Arabidopsis thaliana THA1, Low-specificity L-threonine aldolase 1

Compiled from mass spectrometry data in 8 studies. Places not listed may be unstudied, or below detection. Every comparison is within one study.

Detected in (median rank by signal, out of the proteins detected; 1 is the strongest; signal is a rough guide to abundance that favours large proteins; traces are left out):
• seedling [no. 2700 of 4300 (2 studies, 1300 to 4200)]
• seed [no. 4600 of 7800 (1 study)]

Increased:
• whole Arabidopsis thaliana plants | var1-1 mutant vs wild type, under cold stress at 12 °C | quantified only in var1 cold (n=3)
• Arabidopsis thaliana Col-0 plants | carbon starvation vs control with carbon | 13x (n=4)
• Arabidopsis thaliana plants | carbon starvation vs control with carbon, in atg5 knockout | 19x (n=4)
• Arabidopsis thaliana plants | carbon starvation vs control with carbon, in atg7 knockout | 15x (n=4)
• Arabidopsis thaliana plants | nitrogen starvation vs control with nitrogen, in atg7 knockout | 2.3x (n=4)
• Arabidopsis thaliana plants | carbon starvation vs control with carbon, in atg8 nine-gene mutant | 11x (n=4)

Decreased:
• seeds of Arabidopsis thaliana accession Cvi-0 | imbibed (48 h) vs after-ripened seeds, monosomal fraction | quantified only in Cvi AR mono (n=3)
• rof1 rof2 double mutant Arabidopsis thaliana seedlings vs wild-type Arabidopsis thaliana seedlings | rof1 rof2 double mutant vs wild type, both after heat acclimation at 37 °C | 4x (n=3)

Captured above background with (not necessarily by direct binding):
• click-enriched newly synthesized proteins from Arabidopsis thaliana seedlings | AHA-labelled click enrichment vs no-AHA control | 2.9x (n=4)
• streptavidin pull-downs from 7-day-old Arabidopsis thaliana seedlings expressing TurboID-Venus-ROP6 vs streptavidin pull-downs from 7-day-old Arabidopsis thaliana seedlings expressing TurboID-YFP | TurboID-ROP6 pull-down vs TurboID-YFP alone, both mock-treated | quantified only in ROP6 mock (n=3)